Gallus gallus Uncharacterized protein (GOLPH3)

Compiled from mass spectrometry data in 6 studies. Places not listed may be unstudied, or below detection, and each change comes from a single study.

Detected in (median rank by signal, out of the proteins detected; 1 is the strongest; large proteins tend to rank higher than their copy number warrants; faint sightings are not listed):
  midbrain | rank 1600 of 5800 (1 study)
  chondrogenic micromass culture | rank 2100 of 5900 (1 study)
  embryonic fibroblasts | rank 1300 of 2300 (1 study)
  DT40 cells | rank 2800 of 5100 (2 studies, 2200 to 3500)
  brain | rank 3600 of 6300 (1 study)

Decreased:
  day 6 vs day 1 of chondrogenic culture [chondrogenic micromass cultures from chicken embryonic limb bud chondroprogenitor cells]: 1.9-fold (n=3)